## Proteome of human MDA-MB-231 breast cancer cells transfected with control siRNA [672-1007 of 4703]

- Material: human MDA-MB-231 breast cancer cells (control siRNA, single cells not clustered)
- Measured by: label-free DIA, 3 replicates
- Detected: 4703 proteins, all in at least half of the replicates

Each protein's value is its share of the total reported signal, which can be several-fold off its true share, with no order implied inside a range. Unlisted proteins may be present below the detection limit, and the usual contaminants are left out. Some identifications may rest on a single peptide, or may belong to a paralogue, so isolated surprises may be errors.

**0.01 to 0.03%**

| gene | protein id | name |
| --- | --- | --- |
| ABCF1 | Q8NE71 | ATP-binding cassette sub-family F member 1 |
| ABR | Q12979 | Active breakpoint cluster region-related protein |
| ACAA2 | P42765 | 3-ketoacyl-CoA thiolase, mitochondrial |
| ACADM | P11310 | Medium-chain specific acyl-CoA dehydrogenase, mitochondrial |
| ACLY | P53396 | ATP-citrate synthase |
| ACSL4 | O60488 | Long-chain-fatty-acid--CoA ligase 4 |
| ACSL5 | Q9ULC5 | Long-chain-fatty-acid--CoA ligase 5 |
| ACTL6A | O96019 | Actin-like protein 6A |
| ACTR1A | P61163 | Alpha-centractin |
| ACTR2 | P61160 | Actin-related protein 2 |
| ACTR3 | P61158 | Actin-related protein 3 |
| ACTR3B | Q9P1U1 | Actin-related protein 3B |
| ADAR | P55265 | Double-stranded RNA-specific adenosine deaminase |
| AGK | Q53H12 | Acylglycerol kinase, mitochondrial |
| AGPS | O00116 | Alkyldihydroxyacetonephosphate synthase, peroxisomal |
| AGR2 | O95994 | Anterior gradient protein 2 homolog |
| AK3 | Q9UIJ7 | GTP:AMP phosphotransferase AK3, mitochondrial |
| AK4 | P27144 | Adenylate kinase 4, mitochondrial |
| AKR1B1 | P15121 | Aldo-keto reductase family 1 member B1 |
| ALDH3A2 | P51648 | Aldehyde dehydrogenase family 3 member A2 |
| AP1B1 | Q10567 | AP-1 complex subunit beta-1 |
| AP1M1 | Q9BXS5 | AP-1 complex subunit mu-1 |
| AP2B1 | P63010 | AP-2 complex subunit beta |
| APEX1 | P27695 | DNA repair nuclease/redox regulator APEX1 |
| API5 | Q9BZZ5 | Apoptosis inhibitor 5 |
| ARL8B | Q9NVJ2 | ADP-ribosylation factor-like protein 8B |
| ARPC2 | O15144 | Actin-related protein 2/3 complex subunit 2 |
| ARPC5 | O15511 | Actin-related protein 2/3 complex subunit 5 |
| ASPH | Q12797 | Aspartyl/asparaginyl beta-hydroxylase |
| ATP5F1D | P30049 | ATP synthase F(1) complex subunit delta, mitochondrial |
| ATP5ME | P56385 | ATP synthase F(0) complex subunit e, mitochondrial |
| ATP6V0D1 | P61421 | V-type proton ATPase subunit d 1 |
| BLVRB | P30043 | Flavin reductase (NADPH) |
| BUB3 | O43684 | Mitotic checkpoint protein BUB3 |
| CAB39 | Q9Y376 | Calcium-binding protein 39 |
| CAND1 | Q86VP6 | Cullin-associated NEDD8-dissociated protein 1 |
| CAST | P20810 | Calpastatin |
| CAT | P04040 | Catalase |
| CAVIN3 | Q969G5 | Caveolae-associated protein 3 |
| CBX3 | Q13185 | Chromobox protein homolog 3 |
| CCAR2 | Q8N163 | Cell cycle and apoptosis regulator protein 2 |
| CCDC47 | Q96A33 | PAT complex subunit CCDC47 |
| CCT5 | P48643 | T-complex protein 1 subunit epsilon |
| CERS2 | Q96G23 | Ceramide synthase 2 |
| CHCHD3 | Q9NX63 | MICOS complex subunit MIC19 |
| CIRBP | Q14011 | Cold-inducible RNA-binding protein |
| CLDN4 | O14493 | Claudin-4 |
| CNP | P09543 | 2',3'-cyclic-nucleotide 3'-phosphodiesterase |
| CNPY2 | Q9Y2B0 | Protein canopy homolog 2 |
| COL13A1 | Q5TAT6 | Collagen alpha-1(XIII) chain |
| COTL1 | Q14019 | Coactosin-like protein |
| COX5B | P10606 | Cytochrome c oxidase subunit 5B, mitochondrial |
| COX7A2 | P14406 | Cytochrome c oxidase subunit 7A2, mitochondrial |
| CPT1A | P50416 | Carnitine O-palmitoyltransferase 1, liver isoform |
| CRTAP | O75718 | Cartilage-associated protein |
| CSNK2A1 | P68400 | Casein kinase II subunit alpha |
| CSNK2B | P67870 | Casein kinase II subunit beta |
| CSTB | P04080 | Cystatin-B |
| CUTA | O60888 | Protein CutA |
| DBNL | Q9UJU6 | Drebrin-like protein |
| DDB1 | Q16531 | DNA damage-binding protein 1 |
| DDX17 | Q92841 | Probable ATP-dependent RNA helicase DDX17 |
| DDX18 | Q9NVP1 | ATP-dependent RNA helicase DDX18 |
| DDX27 | Q96GQ7 | Probable ATP-dependent RNA helicase DDX27 |
| DDX39A | O00148 | ATP-dependent RNA helicase DDX39A |
| DDX42 | Q86XP3 | ATP-dependent RNA helicase DDX42 |
| DECR1 | Q16698 | 2,4-dienoyl-CoA reductase [(3E)-enoyl-CoA-producing], mitochondrial |
| DHCR24 | Q15392 | Delta(24)-sterol reductase |
| DKC1 | O60832 | H/ACA ribonucleoprotein complex subunit DKC1 |
| DLST | P36957 | Dihydrolipoyllysine-residue succinyltransferase component of 2-oxoglutarate dehydrogenase complex, mitochondrial |
| DNAJA1 | P31689 | DnaJ homolog subfamily A member 1 |
| DNAJA3 | Q96EY1 | DnaJ homolog subfamily A member 3, mitochondrial |
| DPM1 | O60762 | Dolichol-phosphate mannosyltransferase subunit 1 |
| DPYSL2 | Q16555 | Dihydropyrimidinase-related protein 2 |
| DSTN | P60981 | Destrin |
| DYNLL1 | P63167 | Dynein light chain 1, cytoplasmic |
| ECH1 | Q13011 | Delta(3,5)-Delta(2,4)-dienoyl-CoA isomerase, mitochondrial |
| EFTUD2 | Q15029 | 116 kDa U5 small nuclear ribonucleoprotein component |
| EGFR | P00533 | Epidermal growth factor receptor |
| EHBP1L1 | Q8N3D4 | EH domain-binding protein 1-like protein 1 |
| EIF1 | P41567 | Eukaryotic translation initiation factor 1 |
| EIF2S2 | P20042 | Eukaryotic translation initiation factor 2 subunit 2 |
| EIF2S3 | P41091 | Eukaryotic translation initiation factor 2 subunit 3 |
| EIF3B | P55884 | Eukaryotic translation initiation factor 3 subunit B |
| EIF3H | O15372 | Eukaryotic translation initiation factor 3 subunit H |
| EIF3I | Q13347 | Eukaryotic translation initiation factor 3 subunit I |
| EIF3K | Q9UBQ5 | Eukaryotic translation initiation factor 3 subunit K |
| EIF4A2 | Q14240 | Eukaryotic initiation factor 4A-II |
| EIF4G2 | P78344 | Eukaryotic translation initiation factor 4 gamma 2 |
| EIF5 | P55010 | Eukaryotic translation initiation factor 5 |
| EMC1 | Q8N766 | ER membrane protein complex subunit 1 |
| EMC3 | Q9P0I2 | ER membrane protein complex subunit 3 |
| ENO3 | P13929 | Beta-enolase |
| ERLIN1 | O75477 | Erlin-1 |
| ERLIN2 | O94905 | Erlin-2 |
| ERP44 | Q9BS26 | Endoplasmic reticulum resident protein 44 |
| ESYT2 | A0FGR8 | Extended synaptotagmin-2 |
| ETF1 | P62495 | Eukaryotic peptide chain release factor subunit 1 |
| ETHE1 | O95571 | Persulfide dioxygenase ETHE1, mitochondrial |
| EWSR1 | Q01844 | RNA-binding protein EWS |
| FARSA | Q9Y285 | Phenylalanine--tRNA ligase alpha subunit |
| FASN | P49327 | Fatty acid synthase |
| FKBP4 | Q02790 | Peptidyl-prolyl cis-trans isomerase FKBP4 |
| FKBP8 | Q14318 | Peptidyl-prolyl cis-trans isomerase FKBP8 |
| FLII | Q13045 | Protein flightless-1 homolog |
| FLOT1 | O75955 | Flotillin-1 |
| FTSJ3 | Q8IY81 | pre-rRNA 2'-O-ribose RNA methyltransferase FTSJ3 |
| G6PD | P11413 | Glucose-6-phosphate 1-dehydrogenase |
| GAR1 | Q9NY12 | H/ACA ribonucleoprotein complex subunit 1 |
| GET3 | O43681 | ATPase GET3 |
| GFPT2 | O94808 | Glutamine--fructose-6-phosphate aminotransferase [isomerizing] 2 |
| GNA11 | P29992 | Guanine nucleotide-binding protein subunit alpha-11 |
| GNA13 | Q14344 | Guanine nucleotide-binding protein subunit alpha-13 |
| GNAI3 | P08754 | Guanine nucleotide-binding protein G(i) subunit alpha-3 |
| GNAS | Q5JWF2 | Guanine nucleotide-binding protein G(s) subunit alpha isoforms XLas |
| GNB2 | P62879 | Guanine nucleotide-binding protein G(I)/G(S)/G(T) subunit beta-2 |
| GNL3 | Q9BVP2 | Guanine nucleotide-binding protein-like 3 |
| GPRC5A | Q8NFJ5 | Retinoic acid-induced protein 3 |
| GPX1 | P07203 | Glutathione peroxidase 1 |
| GRPEL1 | Q9HAV7 | GrpE protein homolog 1, mitochondrial |
| GRSF1 | Q12849 | G-rich sequence factor 1 |
| GSTK1 | Q9Y2Q3 | Glutathione S-transferase kappa 1 |
| GTPBP4 | Q9BZE4 | GTP-binding protein 4 |
| H1-0 | P07305 | Histone H1.0 |
| HACD3 | Q9P035 | Very-long-chain (3R)-3-hydroxyacyl-CoA dehydratase 3 |
| HADH | Q16836 | Hydroxyacyl-coenzyme A dehydrogenase, mitochondrial |
| HCFC1 | P51610 | Host cell factor 1 |
| HDGF | P51858 | Hepatoma-derived growth factor |
| HMGB1 | P09429 | High mobility group protein B1 |
| HNRNPA1L2 | Q32P51 | Heterogeneous nuclear ribonucleoprotein A1-like 2 |
| HNRNPCL1 | O60812 | Heterogeneous nuclear ribonucleoprotein C-like 1 |
| HNRNPUL1 | Q9BUJ2 | Heterogeneous nuclear ribonucleoprotein U-like protein 1 |
| HP1BP3 | Q5SSJ5 | Heterochromatin protein 1-binding protein 3 |
| HSD17B12 | Q53GQ0 | Very-long-chain 3-oxoacyl-CoA reductase |
| HSD17B4 | P51659 | Peroxisomal multifunctional enzyme type 2 |
| HSDL2 | Q6YN16 | Hydroxysteroid dehydrogenase-like protein 2 |
| HSP90AA4P | Q58FG1 | Putative heat shock protein HSP 90-alpha A4 |
| HSPA1L | P34931 | Heat shock 70 kDa protein 1-like |
| HSPA4 | P34932 | Heat shock 70 kDa protein 4 |
| IARS1 | P41252 | Isoleucine--tRNA ligase, cytoplasmic |
| IARS2 | Q9NSE4 | Isoleucine--tRNA ligase, mitochondrial |
| IDE | P14735 | Insulin-degrading enzyme |
| IDH3A | P50213 | Isocitrate dehydrogenase [NAD] subunit alpha, mitochondrial |
| IFI16 | Q16666 | Gamma-interferon-inducible protein 16 |
| IKBIP | Q70UQ0 | Inhibitor of nuclear factor kappa-B kinase-interacting protein |
| IPO5 | O00410 | Importin-5 |
| IPO7 | O95373 | Importin-7 |
| ITPR3 | Q14573 | Inositol 1,4,5-trisphosphate-gated calcium channel ITPR3 |
| KDM1A | O60341 | Lysine-specific histone demethylase 1A |
| KPNA3 | O00505 | Importin subunit alpha-4 |
| LAMTOR3 | Q9UHA4 | Ragulator complex protein LAMTOR3 |
| LAPTM5 | Q13571 | Lysosomal-associated transmembrane protein 5 |
| LARS1 | Q9P2J5 | Leucine--tRNA ligase, cytoplasmic |
| LETM1 | O95202 | Mitochondrial proton/calcium exchanger protein |
| LIG1 | P18858 | DNA ligase 1 |
| LMAN1 | P49257 | Protein ERGIC-53 |
| LPCAT1 | Q8NF37 | Lysophosphatidylcholine acyltransferase 1 |
| LSM4 | Q9Y4Z0 | U6 snRNA-associated Sm-like protein LSm4 |
| LSM6 | P62312 | U6 snRNA-associated Sm-like protein LSm6 |
| LYAR | Q9NX58 | Cell growth-regulating nucleolar protein |
| MAGOHB | Q96A72 | Protein mago nashi homolog 2 |
| MANF | P55145 | Mesencephalic astrocyte-derived neurotrophic factor |
| MAP1LC3B2 | A6NCE7 | Microtubule-associated protein 1 light chain 3 beta 2 |
| MAP4 | P27816 | Microtubule-associated protein 4 |
| MARS1 | P56192 | Methionine--tRNA ligase, cytoplasmic |
| MCM3 | P25205 | DNA replication licensing factor MCM3 |
| MCM4 | P33991 | DNA replication licensing factor MCM4 |
| MCM7 | P33993 | DNA replication licensing factor MCM7 |
| MCTS1 | Q9ULC4 | Malignant T-cell-amplified sequence 1 |
| MED25 | Q71SY5 | Mediator of RNA polymerase II transcription subunit 25 |
| METAP2 | P50579 | Methionine aminopeptidase 2 |
| MGST2 | Q99735 | Microsomal glutathione S-transferase 2 |
| MGST3 | O14880 | Glutathione S-transferase 3, mitochondrial |
| MLEC | Q14165 | Malectin |
| MPDU1 | O75352 | Mannose-P-dolichol utilization defect 1 protein |
| MRPL1 | Q9BYD6 | Large ribosomal subunit protein uL1m |
| MRPL12 | P52815 | Large ribosomal subunit protein bL12m |
| MRPL27 | Q9P0M9 | Large ribosomal subunit protein bL27m |
| MRPL37 | Q9BZE1 | Large ribosomal subunit protein mL37 |
| MRPS7 | Q9Y2R9 | Small ribosomal subunit protein uS7m |
| MTA2 | O94776 | Metastasis-associated protein MTA2 |
| MTDH | Q86UE4 | Protein LYRIC |
| MTHFD1 | P11586 | C-1-tetrahydrofolate synthase, cytoplasmic |
| MYBBP1A | Q9BQG0 | Myb-binding protein 1A |
| MYDGF | Q969H8 | Myeloid-derived growth factor |
| NACA | E9PAV3 | Nascent polypeptide-associated complex subunit alpha, muscle-specific form |
| NAT10 | Q9H0A0 | RNA cytidine acetyltransferase |
| NCLN | Q969V3 | BOS complex subunit NCLN |
| NDUFA9 | Q16795 | NADH dehydrogenase [ubiquinone] 1 alpha subcomplex subunit 9, mitochondrial |
| NDUFS2 | O75306 | NADH dehydrogenase [ubiquinone] iron-sulfur protein 2, mitochondrial |
| NIBAN2 | Q96TA1 | Protein Niban 2 |
| NOMO3 | P69849 | BOS complex subunit NOMO3 |
| NOP53 | Q9NZM5 | Ribosome biogenesis protein NOP53 |
| NOP56 | O00567 | Nucleolar protein 56 |
| NSF | P46459 | Vesicle-fusing ATPase |
| NUCB2 | P80303 | Nucleobindin-2 |
| NUMA1 | Q14980 | Nuclear mitotic apparatus protein 1 |
| NUP155 | O75694 | Nuclear pore complex protein Nup155 |
| OCIAD1 | Q9NX40 | OCIA domain-containing protein 1 |
| OCIAD2 | Q56VL3 | OCIA domain-containing protein 2 |
| OGDH | Q02218 | 2-oxoglutarate dehydrogenase complex component E1 |
| OLA1 | Q9NTK5 | Obg-like ATPase 1 |
| OPA1 | O60313 | Dynamin-like GTPase OPA1, mitochondrial |
| OSBPL8 | Q9BZF1 | Oxysterol-binding protein-related protein 8 |
| OXNAD1 | Q96HP4 | Oxidoreductase NAD-binding domain-containing protein 1 |
| P4HA1 | P13674 | Prolyl 4-hydroxylase subunit alpha-1 |
| PAFAH1B2 | P68402 | Platelet-activating factor acetylhydrolase IB subunit alpha2 |
| PAICS | P22234 | Bifunctional phosphoribosylaminoimidazole carboxylase/phosphoribosylaminoimidazole succinocarboxamide synthetase |
| PDAP1 | Q13442 | 28 kDa heat- and acid-stable phosphoprotein |
| PDCD5 | O14737 | Programmed cell death protein 5 |
| PDLIM1 | O00151 | PDZ and LIM domain protein 1 |
| PDLIM7 | Q9NR12 | PDZ and LIM domain protein 7 |
| PDS5B | Q9NTI5 | Sister chromatid cohesion protein PDS5 homolog B |
| PGAM5 | Q96HS1 | Serine/threonine-protein phosphatase PGAM5, mitochondrial |
| PGD | P52209 | 6-phosphogluconate dehydrogenase, decarboxylating |
| PLCH1 | Q4KWH8 | 1-phosphatidylinositol 4,5-bisphosphate phosphodiesterase eta-1 |
| PLD3 | Q8IV08 | 5'-3' exonuclease PLD3 |
| PLOD3 | O60568 | Multifunctional procollagen lysine hydroxylase and glycosyltransferase LH3 |
| POR | P16435 | NADPH--cytochrome P450 reductase |
| PPP1CA | P62136 | Serine/threonine-protein phosphatase PP1-alpha catalytic subunit |
| PPP1R12A | O14974 | Protein phosphatase 1 regulatory subunit 12A |
| PPP1R18 | Q6NYC8 | Phostensin |
| PRMT5 | O14744 | Protein arginine N-methyltransferase 5 |
| PRPF19 | Q9UMS4 | Pre-mRNA-processing factor 19 |
| PSMA3 | P25788 | Proteasome subunit alpha type-3 |
| PSMA5 | P28066 | Proteasome subunit alpha type-5 |
| PSMB3 | P49720 | Proteasome subunit beta type-3 |
| PSMB4 | P28070 | Proteasome subunit beta type-4 |
| PSMC3 | P17980 | 26S proteasome regulatory subunit 6A |
| PSMC5 | P62195 | 26S proteasome regulatory subunit 8 |
| PSMD1 | Q99460 | 26S proteasome non-ATPase regulatory subunit 1 |
| PSMD13 | Q9UNM6 | 26S proteasome non-ATPase regulatory subunit 13 |
| PSMD14 | O00487 | 26S proteasome non-ATPase regulatory subunit 14 |
| PSMD3 | O43242 | 26S proteasome non-ATPase regulatory subunit 3 |
| PSMD6 | Q15008 | 26S proteasome non-ATPase regulatory subunit 6 |
| PSMD8 | P48556 | 26S proteasome non-ATPase regulatory subunit 8 |
| PSPC1 | Q8WXF1 | Paraspeckle component 1 |
| PTDSS1 | P48651 | Phosphatidylserine synthase 1 |
| PTGES | O14684 | Prostaglandin E synthase |
| PTGES3 | Q15185 | Prostaglandin E synthase 3 |
| QARS1 | P47897 | Glutamine--tRNA ligase |
| RAB18 | Q9NP72 | Ras-related protein Rab-18 |
| RAB41 | Q5JT25 | Ras-related protein Rab-41 |
| RAB5B | P61020 | Ras-related protein Rab-5B |
| RAB8A | P61006 | Ras-related protein Rab-8A |
| RALB | P11234 | Ras-related protein Ral-B |
| RANBP1 | P43487 | Ran-specific GTPase-activating protein |
| RANGAP1 | P46060 | Ran GTPase-activating protein 1 |
| RARS1 | P54136 | Arginine--tRNA ligase, cytoplasmic |
| RBM14 | Q96PK6 | RNA-binding protein 14 |
| RBM25 | P49756 | RNA-binding protein 25 |
| RBM8A | Q9Y5S9 | RNA-binding protein 8A |
| RCN1 | Q15293 | Reticulocalbin-1 |
| RDH11 | Q8TC12 | Retinol dehydrogenase 11 |
| REEP5 | Q00765 | Receptor expression-enhancing protein 5 |
| RFC3 | P40938 | Replication factor C subunit 3 |
| RHOG | P84095 | Rho-related GTP-binding protein RhoG |
| RHOT1 | Q8IXI2 | Mitochondrial Rho GTPase 1 |
| RPS15 | P62841 | Small ribosomal subunit protein uS19 |
| RPS27 | P42677 | Small ribosomal subunit protein eS27 |
| RTRAF | Q9Y224 | RNA transcription, translation and transport factor protein |
| RUVBL1 | Q9Y265 | RuvB-like 1 |
| RUVBL2 | Q9Y230 | RuvB-like 2 |
| S100A11 | P31949 | Protein S100-A11 |
| SACM1L | Q9NTJ5 | Phosphatidylinositol-3-phosphatase SAC1 |
| SAMM50 | Q9Y512 | Sorting and assembly machinery component 50 homolog |
| SCAMP3 | O14828 | Secretory carrier-associated membrane protein 3 |
| SCFD1 | Q8WVM8 | Sec1 family domain-containing protein 1 |
| SDHA | P31040 | Succinate dehydrogenase [ubiquinone] flavoprotein subunit, mitochondrial |
| SEC61G | P60059 | Protein transport protein Sec61 subunit gamma |
| SEC62 | Q99442 | Translocation protein SEC62 |
| SEPTIN2 | Q15019 | Septin-2 |
| SEPTIN9 | Q9UHD8 | Septin-9 |
| SF3A1 | Q15459 | Splicing factor 3A subunit 1 |
| SF3A3 | Q12874 | Splicing factor 3A subunit 3 |
| SFXN3 | Q9BWM7 | Sideroflexin-3 |
| SIN3A | Q96ST3 | Paired amphipathic helix protein Sin3a |
| SKP1 | P63208 | S-phase kinase-associated protein 1 |
| SLC25A10 | Q9UBX3 | Mitochondrial dicarboxylate carrier |
| SLC25A11 | Q02978 | Mitochondrial 2-oxoglutarate/malate carrier protein |
| SLC25A22 | Q9H936 | Mitochondrial glutamate carrier 1 |
| SLC25A4 | P12235 | ADP/ATP translocase 1 |
| SLC29A1 | Q99808 | Equilibrative nucleoside transporter 1 |
| SLC35B2 | Q8TB61 | Adenosine 3'-phospho 5'-phosphosulfate transporter 1 |
| SLC7A1 | P30825 | High affinity cationic amino acid transporter 1 |
| SLIRP | Q9GZT3 | SRA stem-loop-interacting RNA-binding protein, mitochondrial |
| SMARCA4 | P51532 | SWI/SNF-related matrix-associated actin-dependent regulator of chromatin subfamily A member 4 |
| SMARCA5 | O60264 | SWI/SNF-related matrix-associated actin-dependent regulator of chromatin subfamily A member 5 |
| SMARCB1 | Q12824 | SWI/SNF-related matrix-associated actin-dependent regulator of chromatin subfamily B member 1 |
| SNRNP200 | O75643 | U5 small nuclear ribonucleoprotein 200 kDa helicase |
| SNRPA | P09012 | U1 small nuclear ribonucleoprotein A |
| SNX3 | O60493 | Sorting nexin-3 |
| SPANXB1 | Q9NS25 | Sperm protein associated with the nucleus on the X chromosome B1 |
| SPCS2 | Q15005 | Signal peptidase complex subunit 2 |
| SPCS3 | P61009 | Signal peptidase complex subunit 3 |
| SPTLC2 | O15270 | Serine palmitoyltransferase 2 |
| SRPRB | Q9Y5M8 | Signal recognition particle receptor subunit beta |
| SRRT | Q9BXP5 | Serrate RNA effector molecule homolog |
| SRSF11 | Q05519 | Serine/arginine-rich splicing factor 11 |
| SSB | P05455 | Lupus La protein |
| ST13 | P50502 | Hsc70-interacting protein |
| STAG2 | Q8N3U4 | Cohesin subunit SA-2 |
| STT3A | P46977 | Dolichyl-diphosphooligosaccharide--protein glycosyltransferase subunit STT3A |
| SUCLG2 | Q96I99 | Succinate--CoA ligase [GDP-forming] subunit beta, mitochondrial |
| TARS1 | P26639 | Threonine--tRNA ligase 1, cytoplasmic |
| TBCA | O75347 | Tubulin-specific chaperone A |
| TH | P07101 | Tyrosine 3-monooxygenase |
| TM9SF2 | Q99805 | Transmembrane 9 superfamily member 2 |
| TMED5 | Q9Y3A6 | Transmembrane emp24 domain-containing protein 5 |
| TMEM14C | Q9P0S9 | Transmembrane protein 14C |
| TMEM165 | Q9HC07 | Putative divalent cation/proton antiporter TMEM165 |
| TMEM70 | Q9BUB7 | Transmembrane protein 70, mitochondrial |
| TMEM97 | Q5BJF2 | Sigma intracellular receptor 2 |
| TMSB10 | P63313 | Thymosin beta-10 |
| TNPO1 | Q92973 | Transportin-1 |
| TOMM22 | Q9NS69 | Mitochondrial import receptor subunit TOM22 homolog |
| TOMM34 | Q15785 | Mitochondrial import receptor subunit TOM34 |
| TPR | P12270 | Nucleoprotein TPR |
| TPT1 | P13693 | Translationally-controlled tumor protein |
| TUBB4B | P68371 | Tubulin beta-4B chain |
| TXNDC12 | O95881 | Thioredoxin domain-containing protein 12 |
| TXNRD1 | Q16881 | Thioredoxin reductase 1, cytoplasmic |
| UBQLN1 | Q9UMX0 | Ubiquilin-1 |
| UFD1 | Q92890 | Ubiquitin recognition factor in ER-associated degradation protein 1 |
| UQCRC1 | P31930 | Cytochrome b-c1 complex subunit 1, mitochondrial |
| UQCRC2 | P22695 | Cytochrome b-c1 complex subunit 2, mitochondrial |
| UQCRFS1 | P47985 | Cytochrome b-c1 complex subunit Rieske, mitochondrial |
| USP5 | P45974 | Ubiquitin carboxyl-terminal hydrolase 5 |
| VAMP3 | Q15836 | Vesicle-associated membrane protein 3 |
| VCL | P18206 | Vinculin |
| VN1R5 | Q7Z5H4 | Vomeronasal type-1 receptor 5 |
| VPS26A | O75436 | Vacuolar protein sorting-associated protein 26A |
| WBP11 | Q9Y2W2 | WW domain-binding protein 11 |
| XRN2 | Q9H0D6 | 5'-3' exoribonuclease 2 |
| YWHAQ | P27348 | 14-3-3 protein theta |
| ZC3HAV1 | Q7Z2W4 | Zinc finger CCCH-type antiviral protein 1 |